Uncharacterized HTH-type transcriptional regulator YvdT (yvdT) in Bacillus subtilis

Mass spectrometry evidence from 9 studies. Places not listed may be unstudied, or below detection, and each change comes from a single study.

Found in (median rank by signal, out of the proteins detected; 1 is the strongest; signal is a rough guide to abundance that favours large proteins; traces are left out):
• spores and germinating cells | #740 of 1500 (1 study)
• spores | #740 of 1300 (1 study)
• cultured cells | #1000 of 1700 (6 studies, 670 to 1200)
• pellicle biofilm | #1600 of 2500 (1 study)

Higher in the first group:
• Bacillus subtilis PY79 wild-type cells; 3% ethanol (60 min) vs untreated: 2.3-fold (n=3)
• Bacillus subtilis PY79 cells with clean deletion of rsbRA-rsbS and all other stressosome components; 3% ethanol (60 min) vs untreated, in stressosome deletion strain: 2.1-fold (n=3)
• Bacillus subtilis 168 cells grown in LB; transition phase vs late exponential phase, wild type: 2.2-fold (n=4)
• Bacillus subtilis 168 cells grown in LB; transition phase vs late exponential phase, ymcA deletion: 1.9-fold (n=4)
• Bacillus subtilis 168 cells grown in LB; transition phase vs late exponential phase, (p)ppGpp0 mutant: 1.8-fold (n=4)
• Bacillus subtilis 168 cells grown in LB; transition phase vs late exponential phase, (p)ppGpp0 ymcA double mutant: 2.2-fold (n=4)